## Cilia- and flagella-associated protein 20 (CFAP20) in Chlamydomonas reinhardtii [A8IU92]

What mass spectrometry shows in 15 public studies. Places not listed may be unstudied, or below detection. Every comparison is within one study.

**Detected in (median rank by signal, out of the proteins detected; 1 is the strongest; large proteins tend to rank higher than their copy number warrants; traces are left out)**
  cultured cells [rank 1000 of 2700 (13 studies, middle half 840 to 1300)]

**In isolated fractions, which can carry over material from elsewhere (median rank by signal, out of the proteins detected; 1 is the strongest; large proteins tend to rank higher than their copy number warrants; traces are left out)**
  cilia [rank 14 of 1000 (2 studies, 6 to 21)]
  cultured cells, cilia [rank 140 of 820 (1 study)]